# Schizosaccharomyces pombe ala1 – Alanine--tRNA ligase [O13914]

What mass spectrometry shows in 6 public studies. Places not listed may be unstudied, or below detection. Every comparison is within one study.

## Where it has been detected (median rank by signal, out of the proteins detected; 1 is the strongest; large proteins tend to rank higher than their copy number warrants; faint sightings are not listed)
* cultured cells  no. 210 of 1800 (4 studies, 110 to 230)

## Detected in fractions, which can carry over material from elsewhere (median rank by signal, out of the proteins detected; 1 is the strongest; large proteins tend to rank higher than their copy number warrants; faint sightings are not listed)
* cultured cells, culture medium  no. 280 of 2800 (1 study)

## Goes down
* Schizosaccharomyces pombe whole-cell lysates; phosphate-free medium for 12 h vs before starvation: 1.3×
* Schizosaccharomyces pombe whole-cell lysates; phosphate-free medium for 24 h vs before starvation: 1.6×